Title: Glutathione S-transferase omega (GSTO1), Equus caballus

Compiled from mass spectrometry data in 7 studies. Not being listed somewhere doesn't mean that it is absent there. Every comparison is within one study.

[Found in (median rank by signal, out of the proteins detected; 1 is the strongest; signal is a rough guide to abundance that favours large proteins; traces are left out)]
- common digital extensor tendon  #190 of 3800 (1 study)
- superficial digital flexor tendon  #210 of 4600 (1 study)
- left atrium  #200 of 3100 (3 studies, 150 to 360)
- deep digital flexor tendon  #230 of 3900 (1 study)
- right atrium  #340 of 3900 (2 studies, 250 to 420)
- articular cartilage  #320 of 3000 (1 study)
- right ventricle  #480 of 4600 (1 study)
- left ventricle  #490 of 3600 (2 studies, 310 to 660)
- endometrium  #780 of 2000 (1 study)
- myofibroblasts  #1600 of 3200 (1 study)